## Os9 Protein OS-9, Rattus norvegicus

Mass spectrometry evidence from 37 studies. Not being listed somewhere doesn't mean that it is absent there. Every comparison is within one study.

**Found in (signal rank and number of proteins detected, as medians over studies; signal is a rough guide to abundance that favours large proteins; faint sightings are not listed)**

- R28 cells [rank 650 of 4200 (1 study)]
- neurointermediate lobe of pituitary [rank 1600 of 7400 (2 studies, 1200 to 1900)]
- INS-1 832/13 cells [rank 1100 of 3200 (1 study)]
- submandibular gland [rank 1300 of 4700 (1 study)]
- prostate [rank 1400 of 3900 (1 study)]
- liver [rank 1500 of 3600 (8 studies, middle half 1300 to 2000)]
- INS-1E cells [rank 2000 of 6300 (2 studies, 1700 to 2400)]
- spermatocytes [rank 2000 of 4300 (1 study)]
- INS-1 cells [rank 2200 of 5000 (1 study)]
- spermatids [rank 2000 of 4200 (1 study)]
- astrocytes [rank 2000 of 3700 (1 study)]
- bone marrow mesenchymal stromal cells [rank 2800 of 7300 (1 study)]
- PC12 cells [rank 2000 of 3600 (1 study)]
- cortical neurons [rank 2300 of 4700 (1 study)]
- cultured neuronal cells [rank 2800 of 6300 (1 study)]
- testis [rank 1900 of 2900 (3 studies, 1900 to 3500)]
- heart primordium [rank 3200 of 7200 (1 study)]
- primitive heart tube [rank 3400 of 7100 (1 study)]
- NR8383 cells [rank 3400 of 6000 (1 study)]
- frontal cortex [rank 3200 of 4800 (1 study)]
- atrial cardiomyocytes [rank 3000 of 4400 (1 study)]
- glomerulus [rank 3700 of 6200 (1 study)]
- hippocampus [rank 4700 of 8500 (2 studies, 4500 to 5000)]
- kidney tubules [rank 4000 of 5900 (1 study)]
- spinal cord [rank 4000 of 6000 (2 studies, 3400 to 4700)]

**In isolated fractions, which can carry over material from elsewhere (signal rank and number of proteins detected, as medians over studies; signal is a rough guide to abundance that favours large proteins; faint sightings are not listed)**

- L6 myoblasts, membranes [rank 780 of 6200 (1 study)]
- INS-1E cells, membranes [rank 1400 of 9300 (1 study)]
- liver, microsomes [rank 1200 of 5400 (1 study)]
- INS-1E cells, nucleus [rank 1800 of 9300 (1 study)]

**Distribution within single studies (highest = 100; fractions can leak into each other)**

- fractions of INS-1E cells: membranes 100, nucleus 94, whole 49, cytoplasm 4

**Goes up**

- angiotumoroid (tumor cells plus microvascular fragments) vs tumor cell spheroid [angiotumoroids of primary rat breast tumor cells co-cultured with adipose-derived microvascular fragments in low-attachment culture vs spheroids of primary rat breast tumor cells grown in low-attachment culture]: 1.6x (n=4)

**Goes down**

- thapsigargin 200 nM (24 h) vs untreated [rat INS-1E insulinoma cells]: 1.5x (n=2)
- 3 days of differentiation vs undifferentiated myoblasts [membrane-enriched fraction of rat L6 myoblast cell line differentiated into myotubes]: 1.4x (n=3)
- 7-day myotubes vs undifferentiated myoblasts [membrane-enriched fraction of rat L6 myoblast cell line differentiated into myotubes]: 1.9x (n=3)

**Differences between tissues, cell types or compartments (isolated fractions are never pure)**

- cytoplasm vs total lysate [Rattus norvegicus INS-1E cells]: 16x lower (n=3)
- membrane fraction vs total lysate [Rattus norvegicus INS-1E cells]: 1.6x higher (n=3)
- nucleus vs total lysate [Rattus norvegicus INS-1E cells]: 1.8x higher (n=3)